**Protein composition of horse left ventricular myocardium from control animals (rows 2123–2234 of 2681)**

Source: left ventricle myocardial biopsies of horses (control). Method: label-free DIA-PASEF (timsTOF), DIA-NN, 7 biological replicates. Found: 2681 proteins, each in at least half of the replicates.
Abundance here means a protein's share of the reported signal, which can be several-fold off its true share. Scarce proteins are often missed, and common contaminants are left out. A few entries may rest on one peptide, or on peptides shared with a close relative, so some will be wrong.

- UBA6 – Isoform of F6SA09, Ubiquitin like modifier activating enzyme 6 [A0A9L0SA42]: 17 ppm, seen in 5 of 7
- SLC25A13 – Isoform of F7DG86, Solute carrier family 25 member 13 [A0A3Q2LEN1]: 17 ppm
- MRPS23 – Mitochondrial ribosomal protein S23 [A0A9L0SWW5]: 17 ppm, seen in 6 of 7
- OGFR – Opioid growth factor receptor [A0A9L0R2K2]: 17 ppm
- CD109 – Isoform of A0A3Q2H3X2, CD109 molecule [A0A3Q2GW75]: 17 ppm, seen in 5 of 7
- PITPNA – Phosphatidylinositol transfer protein alpha [A0A9L0R7J4]: 17 ppm, seen in 5 of 7
- MVP – Isoform of F6Q698, Major vault protein [A0A3Q2GRT7]: 17 ppm
- HNRNPF – Heteroous nuclear ribonucleoprotein F [F6X7G5]: 17 ppm, seen in 6 of 7
- LSM3 – Isoform of A0A9L0T773, LSM3 homolog, U6 small nuclear RNA and mRNA degradation associated [A0A9L0RN55]: 17 ppm
- APOC3 – Apolipoprotein C-III [P0DN28]: 17 ppm, seen in 5 of 7
- MRPS7 – Mitochondrial ribosomal protein S7 [F6XZF2]: 17 ppm, seen in 5 of 7
- EIF1AX – Isoform of A0A5F5Q387, Eukaryotic translation initiation factor 4C [A0A5F5PNR6]: 17 ppm, seen in 6 of 7
- OBSL1 – Isoform of A0A3Q2LDX3, Obscurin like cytoskeletal adaptor 1 [A0A3Q2HTH3]: 17 ppm, seen in 5 of 7
- PARVB – Isoform of F6VS59, Parvin beta [A0A3Q2ICP0]: 17 ppm, seen in 6 of 7
- EOGT – EGF domain specific O-linked N-acetylglucosamine transferase [F6SGU1]: 17 ppm
- NUDT12 – Isoform of F7DVQ3, Nudix hydrolase 12 [A0A9L0T6W2]: 17 ppm
- SPARCL1 – Isoform of F6Z1X6, SPARC like 1 [A0A5F5Q2Q6]: 17 ppm
- SYNPO – Synaptopodin [A0A3Q2HD71]: 17 ppm
- C4BPA – Complement component 4 binding protein alpha [A0A3Q2HVB6]: 17 ppm
- AGPS – Isoform of A0A9L0TT61, Alkylglycerone-phosphate synthase [A0A3Q2HGD7]: 17 ppm
- PABPN1 – Poly(A) binding protein nuclear 1 [F6PH48]: 17 ppm
- RAB1A – Isoform of A0A3Q2KRL5, RAB1A, member RAS onco family [A0A3Q2KK41]: 17 ppm
- TFRC – Transferrin receptor protein 1 [Q2V905]: 17 ppm
- ASAH1 – Isoform of F7BXK6, ceramidase [A0A3Q2HHA1]: 17 ppm, seen in 6 of 7
- UPF1 – UPF1 RNA helicase and ATPase [A0A9L0R6B9]: 16 ppm
- F12 – Coagulation factor XII [F7DGR1]: 16 ppm
- DCTD – dCMP deaminase [A0A9L0R4B8]: 16 ppm
- WDR45B – WD repeat domain 45B [F7C0J4]: 16 ppm
- UBE2K – Isoform of A0A9L0RW33, E2 ubiquitin-conjugating enzyme [A0A5F5PTZ6]: 16 ppm, seen in 5 of 7
- NRDC – Isoform of A0A9L0S5G7, Nardilysin convertase [F7BR07]: 16 ppm
- CLNS1A – Isoform of A0A9L0RRB2, Chloride nucleotide-sensitive channel 1A [A0A9L0RHW5]: 16 ppm
- TMEM109 – Transmembrane protein 109 [A0A5F5PZ82]: 16 ppm, seen in 6 of 7
- RSU1 – Isoform of A0A9L0RFG8, Ras suppressor protein 1 [A0A9L0S220]: 16 ppm, seen in 6 of 7
- DST – Dystonin [A0A3Q2HLS8]: 16 ppm, seen in 5 of 7
- KPNB1 – Isoform of A0A9L0RDY1, Karyopherin subunit beta 1 [A0A3Q2HNC5]: 16 ppm, seen in 5 of 7
- CLPX – Isoform of F7DUG8, Caseinolytic mitochondrial matrix peptidase chaperone subunit X [A0A9L0STQ5]: 16 ppm
- BAD – Isoform of A0A9L0RK88, BCL2 associated agonist of cell death [A0A9L0RB69]: 16 ppm
- C7H11orf54 – Isoform of A0A9L0RJN7, Chromosome 7 C11orf54 homolog [A0A3Q2KK98]: 16 ppm
- KLC4 – Isoform of A0A9L0SUP8, Kinesin light chain [A0A3Q2H479]: 16 ppm, seen in 6 of 7
- CHCHD4 – Isoform of A0A9L0RLX0, Coiled-coil-helix-coiled-coil-helix domain containing 4 [A0A9L0T4V6]: 16 ppm, seen in 4 of 7
- PACSIN2 – Protein kinase C and casein kinase substrate in neurons 2 [A0A9L0T362]: 16 ppm, seen in 5 of 7
- FBXL8 – F-box and leucine rich repeat protein 8 [A0A3Q2HZ50]: 16 ppm, seen in 6 of 7
- COA5 – Cytochrome c oxidase assembly factor 5 [A0A5F5PKV9]: 16 ppm, seen in 6 of 7
- SNX3 – Sorting nexin-3 [F6VUD7]: 16 ppm, seen in 4 of 7
- BSDC1 – Isoform of A0A9L0R7X2, BSD domain containing 1 [A0A3Q2GTG2]: 16 ppm
- TMEM143 – Isoform of A0A5F5PTE2, Transmembrane protein 143 [F6RLI1]: 16 ppm, seen in 6 of 7
- DOCK7 – Isoform of A0A5F5Q138, Dedicator of cytokinesis 7 [A0A5F5PE70]: 16 ppm, seen in 6 of 7
- PXN – Isoform of A0A3Q2ICH4, Paxillin [A0A9L0T7A3]: 16 ppm
- AP2M1 – Isoform of A0A5F5PGP7, AP-2 complex subunit mu [A0A3Q2GVG0]: 16 ppm, seen in 5 of 7
- ZFYVE16 – Isoform of F7AU64, Zinc finger FYVE domain-containing protein [A0A3Q2HB71]: 16 ppm, seen in 6 of 7
- LOC100051778 – 60S ribosomal protein L21 [A0A3Q2HIA7]: 16 ppm, seen in 5 of 7
- SYNPO2L – Isoform of F7DZH1, Synaptopodin 2 like [A0A9L0S3G7]: 16 ppm
- ANXA11 – Isoform of A0A9L0SHJ3, Annexin A11 [A0A9L0RNF4]: 16 ppm, seen in 6 of 7
- SQOR – Isoform of F6Y205, Sulfide quinone oxidoreductase [A0A9L0R6U6]: 16 ppm, seen in 6 of 7
- GBA1 – Isoform of F6WDY8, Glucosylceramidase [A0A3Q2H1Z3]: 16 ppm, seen in 5 of 7
- LIMS2 – LIM zinc finger domain containing 2 [A0A3Q2H237]: 16 ppm, seen in 6 of 7
- PLCD1 – Phosphoinositide phospholipase C [A0A3Q2HRP7]: 16 ppm
- RAB39A – Isoform of F6XUT5, RAB39A, member RAS onco family [A0A9L0S5I7]: 16 ppm
- TRMT10C – tRNA methyltransferase 10 homolog C [F6UYB6]: 16 ppm, seen in 5 of 7
- SYNPO2 – Isoform of F6QCJ5, Synaptopodin 2 [A0A9L0RQD3]: 16 ppm, seen in 6 of 7
- TUT7 – Isoform of A0A3Q2GWX2, Terminal uridylyl transferase 7 [A0A9L0RDD5]: 16 ppm, seen in 6 of 7
- PLOD1 – Isoform of F6V2X7, Procollagen-lysine,2-oxoglutarate 5-dioxygenase 1 [A0A9L0T8Q4]: 16 ppm
- GLRX2 – Isoform of A0A9L0RDB3, Glutaredoxin 2 [F7D0H4]: 16 ppm, seen in 6 of 7
- SLC25A20 – Solute carrier family 25 member 20 [F7DCX4]: 16 ppm
- ATP6V1E1 – Isoform of A0A9L0T6P7, ATPase H+ transporting V1 subunit E1 [F6WUU4]: 16 ppm, seen in 4 of 7
- RAB11FIP5 – Isoform of F7DA24, RAB11 family interacting protein 5 [A0A3Q2KXT4]: 16 ppm, seen in 6 of 7
- VWA1 – Isoform of A0A9L0SYE1, von Willebrand factor A domain containing 1 [A0A3Q2IB36]: 16 ppm
- ELAC2 – ElaC ribonuclease Z 2 [A0A9L0S230]: 15 ppm
- ZBTB8OS – Zinc finger and BTB domain containing 8 opposite strand [A0A9L0SWD0]: 15 ppm
- DTNA – Dystrobrevin alpha [A0A3Q2HM77]: 15 ppm
- MINPP1 – Isoform of A0A9L0TIY7, Multiple inositol polyphosphate phosphatase 1 [A0A3Q2I7G4]: 15 ppm, seen in 6 of 7
- DCPS – Isoform of F6RH25, Decapping enzyme, scavenger [A0A9L0T761]: 15 ppm
- PLCG1 – Isoform of F6Y6N2, Phospholipase C gamma 1 [A0A9L0S554]: 15 ppm, seen in 5 of 7
- ABCA8 – Isoform of F7D8B7, ATP binding cassette subfamily A member 8 [A0A5F5PK52]: 15 ppm, seen in 4 of 7
- MPV17 – Isoform of A0A3Q2IEN4, Mitochondrial inner membrane protein MPV17 [A0A3Q2H0W1]: 15 ppm, seen in 6 of 7
- PAM – Isoform of A0A5F5PQU7, Peptidylglycine alpha-amidating monooxygenase [A0A5F5PFI0]: 15 ppm
- ECI2 – Enoyl-CoA delta isomerase 2 [A0A3Q2GTY0]: 15 ppm, seen in 4 of 7
- LIMCH1 – Isoform of A0A3Q2GZ75, LIM and calponin homology domains 1 [A0A3Q2GSH5]: 15 ppm, seen in 5 of 7
- ANK1 – Isoform of A0A3Q2H0W2, Ankyrin 1 [A0A3Q2I5A9]: 15 ppm, seen in 6 of 7
- TIGAR – Isoform of F7AUQ1, TP53 induced glycolysis regulatory phosphatase [A0A3Q2GY37]: 15 ppm, seen in 4 of 7
- RHOG – Isoform of A0A9L0SPL0, Ras homolog family member G [A0A9L0RB59]: 15 ppm, seen in 6 of 7
- HDLBP – High density lipoprotein binding protein [A0A3Q2LNE8]: 15 ppm, seen in 5 of 7
- C1QC – Adiponectin B [A0A3B0ITF5]: 15 ppm
- SEC22B – Vesicle-trafficking protein SEC22b [A0A3Q2H821]: 15 ppm
- REXO2 – RNA exonuclease 2 [A0A3Q2KXP6]: 15 ppm, seen in 5 of 7
- TMEM43 – Transmembrane protein 43 [A0A3Q2I1L2]: 15 ppm, seen in 5 of 7
- H2BC11 – Histone H2B [A0A3Q2HBF8]: 15 ppm
- RPN1 – Dolichyl-diphosphooligosaccharide--protein glycosyltransferase subunit 1 [A0A3Q2HGV6]: 15 ppm, seen in 6 of 7
- GNB4 – Isoform of A0A9L0R977, G protein subunit beta 4 [F6UCL7]: 15 ppm
- MYH3 – Isoform of F6SUC3, Myosin heavy chain 3 [A0A9L0R9Y7]: 15 ppm, seen in 4 of 7
- PYCR3 – Pyrroline-5-carboxylate reductase [F6UGK7]: 15 ppm, seen in 6 of 7
- GSPT2 – G1 to S phase transition 2 [A0A5F5Q1J0]: 15 ppm, seen in 6 of 7
- ITGA5 – Isoform of F6QLZ6, Integrin subunit alpha 5 [A0A5F5PIJ7]: 15 ppm
- RALB – Isoform of A0A9L0TDR8, RAS like proto-onco B [A0A9L0R485]: 15 ppm
- PLIN3 – Isoform of A0A9L0SRM1, Perilipin 3 [A0A9L0RV37]: 15 ppm, seen in 6 of 7
- MRPL48 – Isoform of A0A9L0SIA4, Mitochondrial ribosomal protein L48 [A0A3Q2HKZ5]: 15 ppm, seen in 4 of 7
- RPL8 – Isoform of A0A3Q2I3Z7, Large ribosomal subunit protein uL2 [F6WB41]: 15 ppm
- GRPEL1 – GrpE like 1, mitochondrial [A0A9L0SDF9]: 15 ppm, seen in 6 of 7
- ENAH – Isoform of A0A3Q2KVA7, ENAH actin regulator [A0A3Q2HWB8]: 15 ppm
- MTFP1 – Isoform of F6RQS3, Mitochondrial fission process protein 1 [A0A5F5PP34]: 15 ppm, seen in 6 of 7
- MTDH – Isoform of F6ZU62, Metadherin [A0A3Q2HHM7]: 15 ppm, seen in 5 of 7
- COPB2 – Coatomer subunit beta' [A0A3Q2HN97]: 15 ppm, seen in 5 of 7
- EMD – Isoform of A0A9L0S1Q6, Emerin [F7BN08]: 15 ppm
- STAMBP – Isoform of A0A9L0R114, STAM binding protein [A0A9L0RC28]: 15 ppm
- CSPG4 – Isoform of F6T201, Chondroitin sulfate proteoglycan 4 [A0A9L0R5T7]: 15 ppm, seen in 6 of 7
- IGFBP7 – Insulin like growth factor binding protein 7 [F6RIZ2]: 15 ppm
- TRMT61A – tRNA (adenine(58)-N(1))-methyltransferase catalytic subunit TRMT61A [F6RVB1]: 15 ppm, seen in 6 of 7
- FLOT1 – Flotillin [F6Z0M9]: 15 ppm
- SPON1 – Isoform of F6TRQ6, Spondin 1 [A0A9L0RRE8]: 15 ppm, seen in 5 of 7
- USP11 – Isoform of F6PT23, Ubiquitin specific peptidase 11 [A0A9L0RHY4]: 15 ppm, seen in 4 of 7
- RPL29 – Isoform of A0A9L0T1H1, Ribosomal protein L29 [A0A9L0SIR1]: 15 ppm, seen in 5 of 7
- MTX2 – Isoform of A0A9L0SY25, Metaxin 2 [A0A5F5PHR0]: 15 ppm